Title: Fjoh_2441, Nicotinate-nucleotide adenylyltransferase, Flavobacterium johnsoniae

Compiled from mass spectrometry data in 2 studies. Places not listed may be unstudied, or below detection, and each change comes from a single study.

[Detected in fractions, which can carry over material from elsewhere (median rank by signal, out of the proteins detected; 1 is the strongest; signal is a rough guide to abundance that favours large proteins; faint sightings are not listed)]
cultured cells, soluble fraction: #260 of 2400 (1 study)
cultured cells, membranes: #460 of 1800 (1 study)
cultured cells, outer membrane: #530 of 1800 (1 study)